XP_040512765.1 elongin-B, Gallus gallus

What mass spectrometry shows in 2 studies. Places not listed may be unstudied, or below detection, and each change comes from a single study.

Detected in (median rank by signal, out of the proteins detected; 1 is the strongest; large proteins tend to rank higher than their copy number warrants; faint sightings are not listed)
* egg tooth | no. 550 of 1400 (1 study)
* upper beak epithelium | no. 640 of 1500 (1 study)
* DF-1 cells (Gallus gallus with Infectious bursal disease virus) | no. 1100 of 2900 (1 study)
* DF-1 cells | no. 1400 of 2800 (1 study)